== Schizosaccharomyces pombe SPAC1071.05, Histidine protein methyltransferase 1 ==

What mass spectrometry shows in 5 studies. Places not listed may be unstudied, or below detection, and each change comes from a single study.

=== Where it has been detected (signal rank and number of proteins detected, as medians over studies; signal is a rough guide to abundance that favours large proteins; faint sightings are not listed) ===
  cultured cells — no. 1300 of 2400 (3 studies, 1000 to 1800)

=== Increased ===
  phosphate-free medium for 12 h vs before starvation — Schizosaccharomyces pombe whole-cell lysates — 1.3-fold
  phosphate starvation for 12 h vs phosphate-replete medium — culture medium of Schizosaccharomyces pombe cells grown in defined synthetic medium for 12 h — 1.8-fold (n=3)

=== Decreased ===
  thiamine (5 h, slp1 repression) vs 0 h — fission yeast p41-nmt1:slp1 cells grown in EMM — 1.6-fold (n=4)